== Mus musculus Caprin2 (Caprin-2) ==

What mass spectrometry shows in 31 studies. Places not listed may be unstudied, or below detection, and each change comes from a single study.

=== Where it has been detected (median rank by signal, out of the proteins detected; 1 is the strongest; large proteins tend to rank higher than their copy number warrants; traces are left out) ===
• lens; #110 of 3100 (2 studies, 60 to 150)
• Y1 cells; #420 of 3400 (1 study)
• spermatocytes; #830 of 7000 (1 study)
• lens fiber cells; #520 of 2300 (1 study)
• germinal vesicle oocytes; #710 of 3800 (2 studies, 560 to 850)
• oocytes; #760 of 3600 (5 studies, 330 to 1200)
• full-grown oocytes; #820 of 3200 (2 studies, 610 to 1000)
• mini-oocytes; #1300 of 6000 (1 study)
• spermatogonia; #1300 of 5900 (2 studies, 1100 to 1500)
• round spermatids; #2800 of 6100 (2 studies, 2400 to 3100)
• testis; #3300 of 7800 (4 studies, 3100 to 5800)
• embryonic stem cells; #3900 of 7200 (2 studies, 3700 to 4000)
• late 1-cell embryo; #3500 of 5200 (2 studies, 3400 to 3500)
• MII oocytes; #3500 of 5200 (2 studies, 3300 to 3600)
• pluripotent stem cells; #4700 of 7000 (1 study)

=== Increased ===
• CD8+ T cells from wild-type mice; CD3/CD28 stimulation for 48 h vs not stimulated, Foxk1 knockout: quantified only in KO 48 h (n=4)
• whole lenses of postnatal day 1 C57BL/6J mice vs whole lenses of embryonic day 15.5 C57BL/6J mice; postnatal day 1 vs embryonic day 15.5, wild type: 1.5-fold (n=3)
• mouse MH22a hepatoma cells; tirapazamine-resistant subline (kept in 5 µM tirapazamine) vs parental line: 1.4-fold (n=3)
• oocytes isolated from mouse ovaries; postnatal day 10 vs day 5: 1.6-fold (n=6)

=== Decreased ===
• mouse E14Tg2a embryonic stem cells; epiblast-like stem cells (72 h) vs 2iL ground state: quantified only in 2iL ground state (n=3)
• mouse E14Tg2a embryonic stem cells; 2iL to serum/LIF for 3 days vs 2iL: quantified only in 2iL ground state (n=3)
• mouse E14Tg2a embryonic stem cells; 2iL to serum/LIF for 7 days vs 2iL: quantified only in 2iL ground state (n=3)
• whole lenses of postnatal day 1 C57BL/6J mice; K6W-Ub transgenic vs wild type, at postnatal day 1: 2.7-fold (n=3)
• whole lenses of postnatal day 30 C57BL/6J mice vs whole lenses of postnatal day 1 C57BL/6J mice; postnatal day 30 vs postnatal day 1, wild type: 2.8-fold (n=3)
• oocyte-like cells (mini-oocytes) induced in culture from mouse embryonic stem cells vs fully grown oocytes collected from ovaries of mice; 8F mini-oocytes (day 21) vs in vivo fully grown oocytes: 1.5-fold (n=3)
• fully grown oocytes of adult mice; metaphase I vs germinal vesicle stage: 8.1-fold (n=2)

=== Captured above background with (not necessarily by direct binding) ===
• anti-FLAG pull-downs from Eif4a2-knockout mouse embryonic stem cells; FLAG-Eif4a2 isoform 1 pull-down vs empty FLAG vector: quantified only in Eif4a2 iso1 (n=3)

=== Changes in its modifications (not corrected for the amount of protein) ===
• S634 phosphorylation (Q05A80): mouse embryonic stem cells (E14TG2a) differentiated towards epiblast-like cells; 1 h of epiblast-like cell induction vs untreated: 4.9-fold higher (n=4)
• S638 phosphorylation (Q05A80): mouse embryonic stem cells (E14TG2a) differentiated towards epiblast-like cells; 30 min of epiblast-like cell induction vs untreated: 3.6-fold higher (n=4)
• S638 phosphorylation (Q05A80): mouse embryonic stem cells (E14TG2a) differentiated towards epiblast-like cells; 1 h of epiblast-like cell induction vs untreated: 5-fold higher (n=4)
• S853 phosphorylation (Q05A80): mouse embryonic stem cells grown in SILAC medium; etoposide (0.5 µM, 4 h) vs untreated: 1.6-fold lower (n=2)